Rhizobium favelukesii LPU83_2131 (3-oxoacyl-(Acyl carrier protein) synthase II)

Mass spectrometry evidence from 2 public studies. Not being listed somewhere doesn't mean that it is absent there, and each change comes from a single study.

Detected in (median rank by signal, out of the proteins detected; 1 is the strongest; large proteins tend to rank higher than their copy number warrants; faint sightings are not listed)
* cultured cells — rank 570 of 3300 (1 study)

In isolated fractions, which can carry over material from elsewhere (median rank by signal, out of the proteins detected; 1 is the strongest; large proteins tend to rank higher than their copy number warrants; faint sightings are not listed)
* cultured cells, membranes — rank 220 of 2800 (1 study)
* cultured cells, cytosol — rank 240 of 1800 (1 study)